Drosophila melanogaster TotX (Protein Turandot X)

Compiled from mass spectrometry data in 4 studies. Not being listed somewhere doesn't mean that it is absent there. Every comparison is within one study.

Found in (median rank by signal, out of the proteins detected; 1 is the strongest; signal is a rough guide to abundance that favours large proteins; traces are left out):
- head — #3400 of 5100 (2 studies, 2500 to 4300)

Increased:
- Lsp2 RNAi vs lacZ RNAi control, in adult female Drosophila melanogaster at day 4: 2.6-fold (n=6)
- P. entomophila infection (16 h) vs uninfected, in dissected guts of adult female Drosophila melanogaster: 2.3-fold (n=5)